Equus caballus XP_014583788.1 profilin-1

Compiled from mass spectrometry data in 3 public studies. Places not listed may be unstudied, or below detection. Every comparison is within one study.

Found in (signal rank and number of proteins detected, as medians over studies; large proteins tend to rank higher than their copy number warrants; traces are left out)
* conceptus: no. 200 of 730 (1 study)
* gluteal muscle: no. 170 of 310 (1 study)

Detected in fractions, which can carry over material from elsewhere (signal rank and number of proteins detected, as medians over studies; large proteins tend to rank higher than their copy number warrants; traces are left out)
* uterine fluid, extracellular vesicles: no. 170 of 950 (1 study)